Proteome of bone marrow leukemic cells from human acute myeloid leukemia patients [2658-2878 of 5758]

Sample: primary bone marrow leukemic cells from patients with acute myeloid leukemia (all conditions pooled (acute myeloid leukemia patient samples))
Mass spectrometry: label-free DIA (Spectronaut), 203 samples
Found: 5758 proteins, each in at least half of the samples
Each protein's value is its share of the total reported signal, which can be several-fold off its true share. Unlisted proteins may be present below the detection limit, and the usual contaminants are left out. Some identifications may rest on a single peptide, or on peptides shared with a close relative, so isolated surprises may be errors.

Gene	Protein id	Protein	Amount (ppm)	Detected in
MRI1	Q9BV20	Methylthioribose-1-phosphate isomerase	24	192/203
POLDIP3	Q9BY77	Polymerase delta-interacting protein 3	24	202/203
GATD1	Q8NB37	Glutamine amidotransferase-like class 1 domain-containing protein 1	24	197/203
SERPINA3	P01011	Alpha-1-antichymotrypsin	24	198/203
MCU	Q8NE86	Calcium uniporter protein, mitochondrial	24	203/203
AP3B1	O00203	AP-3 complex subunit beta-1	24	202/203
LAS1L	Q9Y4W2	Ribosomal biogenesis protein LAS1L	24	201/203
IGHV3-13/IGHV3-23	P01766	Immunoglobulin heavy variable 3-13	24	189/203
CUTC	Q9NTM9	Copper homeostasis protein cutC homolog	24	193/203
COMMD2	Q86X83	COMM domain-containing protein 2	24	202/203
LEMD3	Q9Y2U8	Inner nuclear membrane protein Man1	24	198/203
NLRX1	Q86UT6	NLR family member X1	24	202/203
DNAJC19	Q96DA6	Mitochondrial import inner membrane translocase subunit TIM14	24	197/203
MCEE	Q96PE7	Methylmalonyl-CoA epimerase, mitochondrial	24	201/203
MRPS18B	Q9Y676	Small ribosomal subunit protein mS40	24	200/203
SEC11C	Q9BY50	Signal peptidase complex catalytic subunit SEC11C	24	201/203
PDCD5	O14737	Programmed cell death protein 5	24	203/203
STX4	Q12846	Syntaxin-4	24	201/203
CHLSN	Q9BRJ6	Protein cholesin	24	195/203
HPX	P02790	Hemopexin	24	164/203
SLC1A5	Q15758	Neutral amino acid transporter B(0)	24	201/203
PCYT1A	P49585	Choline-phosphate cytidylyltransferase A	24	203/203
LYN	P07948	Tyrosine-protein kinase Lyn	24	200/203
HPSE	Q9Y251	Heparanase	24	191/203
NIF3L1	Q9GZT8	NIF3-like protein 1	24	202/203
SURF1	Q15526	Surfeit locus protein 1	24	198/203
POLR1B	Q9H9Y6	DNA-directed RNA polymerase I subunit RPA2	24	198/203
EXOSC7	Q15024	Exosome complex component RRP42	24	200/203
NRBP1	Q9UHY1	Nuclear receptor-binding protein	24	202/203
ZCRB1	Q8TBF4	Zinc finger CCHC-type and RNA-binding motif-containing protein 1	24	193/203
MCFD2	Q8NI22	Multiple coagulation factor deficiency protein 2	24	200/203
CUSTOS	Q96C57	Protein CUSTOS	24	196/203
RDH11	Q8TC12	Retinol dehydrogenase 11	24	202/203
DCAF13	Q9NV06	DDB1- and CUL4-associated factor 13	24	197/203
PSMG2	Q969U7	Proteasome assembly chaperone 2	24	187/203
TRABD	Q9H4I3	TraB domain-containing protein	24	199/203
PWP2	Q15269	Periodic tryptophan protein 2 homolog	24	200/203
SURF4	O15260	Surfeit locus protein 4	24	203/203
FAHD2A	Q96GK7	Oxaloacetate tautomerase FAHD2A, mitochondrial	24	200/203
HYPK	Q9NX55	Huntingtin-interacting protein K	24	196/203
POLR2C	P19387	DNA-directed RNA polymerase II subunit RPB3	24	200/203
RANBP3	Q9H6Z4	Ran-binding protein 3	24	202/203
USP10	Q14694	Ubiquitin carboxyl-terminal hydrolase 10	24	202/203
APOC1	P02654	Apolipoprotein C-I	23	164/203
MSRB2	Q9Y3D2	Methionine-R-sulfoxide reductase B2, mitochondrial	23	174/203
NIP7	Q9Y221	60S ribosome subunit biogenesis protein NIP7 homolog	23	201/203
CCNT1	O60563	Cyclin-T1	23	200/203
GCLM	P48507	Glutamate--cysteine ligase regulatory subunit	23	195/203
MIEN1	Q9BRT3	Migration and invasion enhancer 1	23	167/203
PPIL3	Q9H2H8	Peptidyl-prolyl cis-trans isomerase-like 3	23	201/203
FCGRT	P55899	IgG receptor FcRn large subunit p51	23	200/203
ZCCHC8	Q6NZY4	Zinc finger CCHC domain-containing protein 8	23	198/203
CCDC93	Q567U6	Coiled-coil domain-containing protein 93	23	201/203
ANKRD44	Q8N8A2	Serine/threonine-protein phosphatase 6 regulatory ankyrin repeat subunit B	23	201/203
ARL6IP4	Q66PJ3	ADP-ribosylation factor-like protein 6-interacting protein 4	23	190/203
BCKDHA	P12694	2-oxoisovalerate dehydrogenase subunit alpha, mitochondrial	23	201/203
QTRT1	Q9BXR0	Queuine tRNA-ribosyltransferase catalytic subunit 1	23	154/203
CDC73	Q6P1J9	Parafibromin	23	202/203
EPB41L2	O43491	Band 4.1-like protein 2	23	194/203
SENP3	Q9H4L4	Sentrin-specific protease 3	23	196/203
MRPL43	Q8N983	Large ribosomal subunit protein mL43	23	201/203
SCFD1	Q8WVM8	Sec1 family domain-containing protein 1	23	203/203
RAP1GAP2	Q684P5	Rap1 GTPase-activating protein 2	23	194/203
PTPN18	Q99952	Tyrosine-protein phosphatase non-receptor type 18	23	171/203
ATP6V1H	Q9UI12	V-type proton ATPase subunit H	23	200/203
CHMP3	Q9Y3E7	Charged multivesicular body protein 3	23	190/203
MDC1	Q14676	Mediator of DNA damage checkpoint protein 1	23	203/203
NRM	Q8IXM6	Nurim	23	201/203
SORL1	Q92673	Sortilin-related receptor	23	200/203
ECPAS	Q5VYK3	Proteasome adapter and scaffold protein ECM29	23	199/203
P3H1	Q32P28	Prolyl 3-hydroxylase 1	23	201/203
GATB	O75879	Glutamyl-tRNA(Gln) amidotransferase subunit B, mitochondrial	23	188/203
BCS1L	Q9Y276	Mitochondrial chaperone BCS1	23	202/203
GTF3C3	Q9Y5Q9	General transcription factor 3C polypeptide 3	23	201/203
DOK2	O60496	Docking protein 2	23	200/203
NFYB	P25208	Nuclear transcription factor Y subunit beta	23	179/203
AARS2	Q5JTZ9	Alanine--tRNA ligase, mitochondrial	23	201/203
MRPL45	Q9BRJ2	Large ribosomal subunit protein mL45	23	201/203
LTBP1	Q14766	Latent-transforming growth factor beta-binding protein 1	23	165/203
LRRC40	Q9H9A6	Leucine-rich repeat-containing protein 40	23	200/203
PCIF1	Q9H4Z3	mRNA (2'-O-methyladenosine-N(6)-)-methyltransferase	23	194/203
LAMTOR2	Q9Y2Q5	Ragulator complex protein LAMTOR2	23	198/203
DDX41	Q9UJV9	Probable ATP-dependent RNA helicase DDX41	23	202/203
ITGAX	P20702	Integrin alpha-X	23	199/203
DENND2B	P78524	DENN domain-containing protein 2B	23	191/203
ASMTL	O95671	Probable bifunctional dTTP/UTP pyrophosphatase/methyltransferase protein	23	185/203
TMEM164	Q5U3C3	Transmembrane protein 164	23	202/203
ASPSCR1	Q9BZE9	Tether containing UBX domain for GLUT4	23	197/203
NOC2L	Q9Y3T9	Nucleolar complex protein 2 homolog	23	203/203
MARCKSL1	P49006	MARCKS-related protein	23	201/203
LEO1	Q8WVC0	RNA polymerase-associated protein LEO1	23	200/203
NDUFA3	O95167	NADH dehydrogenase [ubiquinone] 1 alpha subcomplex subunit 3	23	199/203
HMBS	P08397	Porphobilinogen deaminase	23	202/203
RETREG2	Q8NC44	Reticulophagy regulator 2	23	196/203
NAA10	P41227	N-alpha-acetyltransferase 10	23	200/203
SAFB2	Q14151	Scaffold attachment factor B2	23	200/203
ILVBL	A1L0T0	2-hydroxyacyl-CoA lyase 2	23	202/203
KPNA4	O00629	Importin subunit alpha-3	23	202/203
MIA3	Q5JRA6	Transport and Golgi organization protein 1 homolog	23	201/203
EARS2	Q5JPH6	Nondiscriminating glutamyl-tRNA synthetase EARS2, mitochondrial	23	203/203
NUBP2	Q9Y5Y2	Cytosolic Fe-S cluster assembly factor NUBP2	23	201/203
PLCB2	Q00722	1-phosphatidylinositol 4,5-bisphosphate phosphodiesterase beta-2	23	201/203
ARSB	P15848	Arylsulfatase B	23	203/203
ARL3	P36405	ADP-ribosylation factor-like protein 3	23	197/203
ZC3HC1	Q86WB0	Zinc finger C3HC-type protein 1	23	202/203
EXOC3	O60645	Exocyst complex component 3	23	199/203
SMG1	Q96Q15	Serine/threonine-protein kinase SMG1	23	188/203
OAS3	Q9Y6K5	2'-5'-oligoadenylate synthase 3	23	201/203
PXN	P49023	Paxillin	23	195/203
GIGYF2	Q6Y7W6	GRB10-interacting GYF protein 2	23	200/203
SERPINH1	P50454	Serpin H1	23	202/203
PROS1	P07225	Vitamin K-dependent protein S	23	191/203
DNPEP	Q9ULA0	Aspartyl aminopeptidase	23	199/203
ZPR1	O75312	Zinc finger protein ZPR1	23	201/203
SIAE	Q9HAT2	Sialate O-acetylesterase	23	184/203
HS1BP3	Q53T59	HCLS1-binding protein 3	23	203/203
PARP12	Q9H0J9	Protein mono-ADP-ribosyltransferase PARP12	23	139/203
MPHOSPH10	O00566	U3 small nucleolar ribonucleoprotein protein MPP10	23	202/203
GMPPA	Q96IJ6	Mannose-1-phosphate guanylyltransferase regulatory subunit alpha	23	203/203
TBC1D10C	Q8IV04	Carabin	23	202/203
CCDC6	Q16204	Coiled-coil domain-containing protein 6	23	201/203
NAPG	Q99747	Gamma-soluble NSF attachment protein	23	201/203
PIGU	Q9H490	GPI-anchor transamidase component PIGU	23	168/203
PAPSS1	O43252	Bifunctional 3'-phosphoadenosine 5'-phosphosulfate synthase 1	23	196/203
ACAD8	Q9UKU7	Isobutyryl-CoA dehydrogenase, mitochondrial	23	200/203
APOH	P02749	Beta-2-glycoprotein 1	23	148/203
TTN	Q8WZ42	Titin	23	199/203
FAHD1	Q6P587	Oxaloacetate tautomerase FAHD1, mitochondrial	23	201/203
BYSL	Q13895	Bystin	23	202/203
PDP1	Q9P0J1	[Pyruvate dehydrogenase [acetyl-transferring]]-phosphatase 1, mitochondrial	23	202/203
ACP2	P11117	Lysosomal acid phosphatase	23	199/203
PTGR3	Q8N4Q0	Prostaglandin reductase 3	23	197/203
GRK6	P43250	G protein-coupled receptor kinase 6	23	202/203
EXOSC3	Q9NQT5	Exosome complex component RRP40	23	202/203
WDR91	A4D1P6	WD repeat-containing protein 91	22	201/203
FYB1	O15117	FYN-binding protein 1	22	202/203
CWC27	Q6UX04	Spliceosome-associated protein CWC27 homolog	22	199/203
DLG1	Q12959	Disks large homolog 1	22	174/203
OSTC	Q9NRP0	Oligosaccharyltransferase complex subunit OSTC	22	178/203
CYB561D2	O14569	Transmembrane reductase CYB561D2	22	200/203
PPP6R3	Q5H9R7	Serine/threonine-protein phosphatase 6 regulatory subunit 3	22	202/203
SYAP1	Q96A49	Synapse-associated protein 1	22	180/203
NDUFS7	O75251	NADH dehydrogenase [ubiquinone] iron-sulfur protein 7, mitochondrial	22	190/203
UTP18	Q9Y5J1	U3 small nucleolar RNA-associated protein 18 homolog	22	200/203
LAT2	Q9GZY6	Linker for activation of T-cells family member 2	22	194/203
PATZ1	Q9HBE1	POZ-, AT hook-, and zinc finger-containing protein 1	22	132/203
LRMDA	Q9H2I8	Leucine-rich melanocyte differentiation-associated protein	22	188/203
AMPD3	Q01432	AMP deaminase 3	22	196/203
SP3	Q02447	Transcription factor Sp3	22	201/203
CDK5RAP3	Q96JB5	CDK5 regulatory subunit-associated protein 3	22	202/203
CCZ1B/CCZ1	P86790	Vacuolar fusion protein CCZ1 homolog B	22	197/203
GBP2	P32456	Guanylate-binding protein 2	22	193/203
MCMBP	Q9BTE3	Mini-chromosome maintenance complex-binding protein	22	201/203
NCBP2	P52298	Nuclear cap-binding protein subunit 2	22	195/203
MAOA/MAOB	P21397	Amine oxidase [flavin-containing] A	22	141/203
PNPLA6	Q8IY17	Patatin-like phospholipase domain-containing protein 6	22	196/203
CMBL	Q96DG6	Carboxymethylenebutenolidase homolog	22	187/203
GBA1	P04062	Lysosomal acid glucosylceramidase	22	196/203
HUWE1	Q7Z6Z7	E3 ubiquitin-protein ligase HUWE1	22	202/203
CTDSPL2	Q05D32	CTD small phosphatase-like protein 2	22	202/203
TCF3	P15923	Transcription factor E2-alpha	22	179/203
BPNT1	O95861	3'(2'),5'-bisphosphate nucleotidase 1	22	190/203
CSTF2T	Q9H0L4	Cleavage stimulation factor subunit 2 tau variant	22	194/203
MSI2	Q96DH6	RNA-binding protein Musashi homolog 2	22	191/203
SYVN1	Q86TM6	E3 ubiquitin-protein ligase synoviolin	22	202/203
PTPRCAP	Q14761	Protein tyrosine phosphatase receptor type C-associated protein	22	175/203
CMTM5	Q96DZ9	CKLF-like MARVEL transmembrane domain-containing protein 5	22	163/203
MECR	Q9BV79	Enoyl-[acyl-carrier-protein] reductase, mitochondrial	22	201/203
TTC27	Q6P3X3	Tetratricopeptide repeat protein 27	22	195/203
MRPL3	P09001	Large ribosomal subunit protein uL3m	22	201/203
CASP6	P55212	Caspase-6	22	202/203
SATB1	Q01826	DNA-binding protein SATB1	22	198/203
GBF1	Q92538	Golgi-specific brefeldin A-resistance guanine nucleotide exchange factor 1	22	201/203
EEF1E1	O43324	Eukaryotic translation elongation factor 1 epsilon-1	22	200/203
WDR44	Q5JSH3	WD repeat-containing protein 44	22	197/203
CBL	P22681	E3 ubiquitin-protein ligase CBL	22	198/203
NOMO1	Q15155	BOS complex subunit NOMO1	22	198/203
ATP6V0A2	Q9Y487	V-type proton ATPase 116 kDa subunit a 2	22	201/203
MRPL22	Q9NWU5	Large ribosomal subunit protein uL22m	22	190/203
ALG5	Q9Y673	Dolichyl-phosphate beta-glucosyltransferase	22	180/203
RNF40	O75150	E3 ubiquitin-protein ligase BRE1B	22	201/203
TMEM214	Q6NUQ4	Transmembrane protein 214	22	200/203
GRN	P28799	Progranulin	22	193/203
IFI30	P13284	Gamma-interferon-inducible lysosomal thiol reductase	22	126/203
GADD45GIP1	Q8TAE8	Large ribosomal subunit protein mL64	22	184/203
BABAM2	Q9NXR7	BRISC and BRCA1-A complex member 2	22	197/203
SYTL4	Q96C24	Synaptotagmin-like protein 4	22	189/203
ATE1	O95260	Arginyl-tRNA--protein transferase 1	22	193/203
MRPS9	P82933	Small ribosomal subunit protein uS9m	22	198/203
ALG8	Q9BVK2	Dolichyl pyrophosphate Glc1Man9GlcNAc2 alpha-1,3-glucosyltransferase	22	199/203
WASHC3	Q9Y3C0	WASH complex subunit 3	22	199/203
CBR4	Q8N4T8	3-oxoacyl-[acyl-carrier-protein] reductase	22	195/203
GTF2A2	P52657	Transcription initiation factor IIA subunit 2	22	166/203
ELOVL1	Q9BW60	Very long chain fatty acid elongase 1	22	198/203
MRPL49	Q13405	Large ribosomal subunit protein mL49	22	199/203
RNF13	O43567	E3 ubiquitin-protein ligase RNF13	22	171/203
BABAM1	Q9NWV8	BRISC and BRCA1-A complex member 1	22	200/203
SMC2	O95347	Structural maintenance of chromosomes protein 2	22	200/203
SSU72	Q9NP77	RNA polymerase II subunit A C-terminal domain phosphatase SSU72	22	188/203
MPDU1	O75352	Mannose-P-dolichol utilization defect 1 protein	22	202/203
LARP7	Q4G0J3	La-related protein 7	22	199/203
ASCC3	Q8N3C0	Activating signal cointegrator 1 complex subunit 3	22	201/203
RBM15	Q96T37	RNA-binding protein 15	22	203/203
PIP4K2B	P78356	Phosphatidylinositol 5-phosphate 4-kinase type-2 beta	22	197/203
YKT6	O15498	Synaptobrevin homolog YKT6	21	199/203
WNK1	Q9H4A3	Serine/threonine-protein kinase WNK1	21	200/203
NELFE	P18615	Negative elongation factor E	21	202/203
MSRB3	Q8IXL7	Methionine-R-sulfoxide reductase B3	21	187/203
GOSR1	O95249	Golgi SNAP receptor complex member 1	21	200/203
NOP14	P78316	Nucleolar protein 14	21	199/203
EXOC4	Q96A65	Exocyst complex component 4	21	202/203
DIDO1	Q9BTC0	Death-inducer obliterator 1	21	202/203
LGALS8	O00214	Galectin-8	21	198/203
NUP188	Q5SRE5	Nucleoporin NUP188	21	201/203
LRP5	O75197	Low-density lipoprotein receptor-related protein 5	21	122/203
GNA15	P30679	Guanine nucleotide-binding protein subunit alpha-15	21	185/203
LY75	O60449	Lymphocyte antigen 75	21	202/203
POGLUT3	Q7Z4H8	Protein O-glucosyltransferase 3	21	198/203
MRPS7	Q9Y2R9	Small ribosomal subunit protein uS7m	21	200/203
DNAJC7	Q99615	DnaJ homolog subfamily C member 7	21	203/203
MAP2K2	P36507	Dual specificity mitogen-activated protein kinase kinase 2	21	200/203